# A0A287PM62 (Phosphoserine aminotransferase), Hordeum vulgare

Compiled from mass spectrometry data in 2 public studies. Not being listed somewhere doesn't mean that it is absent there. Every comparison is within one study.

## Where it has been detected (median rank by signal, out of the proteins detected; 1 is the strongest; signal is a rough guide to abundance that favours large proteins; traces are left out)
shoot	no. 240 of 1800 (1 study)
root	no. 260 of 1900 (1 study)
root tip	no. 410 of 3900 (1 study)

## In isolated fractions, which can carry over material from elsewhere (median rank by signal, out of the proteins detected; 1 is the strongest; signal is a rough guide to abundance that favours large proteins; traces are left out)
root tip, chromosome-depleted fraction	no. 550 of 4200 (1 study)
root tip, chromosomes	no. 540 of 3400 (1 study)